== HexCer 20:0;O ==

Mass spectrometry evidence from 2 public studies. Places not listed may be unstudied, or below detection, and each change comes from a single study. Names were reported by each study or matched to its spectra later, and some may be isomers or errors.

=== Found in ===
- epididymal adipose tissue (Mus musculus)  1 study
- cerebral cortex (Mus musculus)  1 study
- liver (Mus musculus)  1 study
- skeletal muscle (Mus musculus)  1 study

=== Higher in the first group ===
- aged (112 weeks) vs young (8 weeks), in cerebral cortex of male C57BL/6J mice: 6.5× (n=5)
- aged (112 weeks) vs young (8 weeks), in liver of male C57BL/6J mice: 1.8× (n=5)
- aged (112 weeks) vs young (8 weeks), in femoral muscle of male C57BL/6J mice: 2.5× (n=5)